# Ixodes ricinus A0A0K8R783 (Electron transfer flavoprotein subunit beta)

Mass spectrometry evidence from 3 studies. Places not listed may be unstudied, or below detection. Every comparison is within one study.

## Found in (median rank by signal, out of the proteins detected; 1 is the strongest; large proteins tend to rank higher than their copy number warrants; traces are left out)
- midgut — #160 of 820 (3 studies, 130 to 460)

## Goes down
- midgut of Ixodes ricinus nymphs; two days of feeding vs unfed: 2-fold (n=3)
- midgut of adult female Ixodes ricinus ticks; 5 days of feeding vs unfed: 1.8-fold (n=3)
- midgut of adult female Ixodes ricinus ticks; 4 days after detachment vs unfed: 9.1-fold (n=3)
- midgut of adult female Ixodes ricinus ticks; 6 days after detachment vs unfed: 5.8-fold (n=3)
- midgut of adult female Ixodes ricinus ticks; 11 days after detachment vs unfed: 3.5-fold (n=3)